**Caenorhabditis elegans ZC373.5 – Probable methylthioribulose-1-phosphate dehydratase**

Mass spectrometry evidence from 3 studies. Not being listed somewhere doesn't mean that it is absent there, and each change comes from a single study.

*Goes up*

  day 5 vs day 1 of adulthood, wild type — whole adult C. elegans worms — 3× (n=4)

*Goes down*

  L3 larvae (exiting dauer) vs dauer larvae — whole daf-2(e1370) mutant Caenorhabditis elegans larvae — 4.6× (n=3)

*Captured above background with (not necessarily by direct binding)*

  DAF-16::TurboID pull-down vs control line pull-down, wild-type background — streptavidin pull-downs of biotinylated proteins from whole Caenorhabditis elegans animals — quantified only in DAF-16 wild type (n=3)
  DAF-16::TurboID pull-down in daf-2(e1370) vs control line pull-down — streptavidin pull-downs of biotinylated proteins from whole Caenorhabditis elegans animals — quantified only in DAF-16 daf-2 (n=3)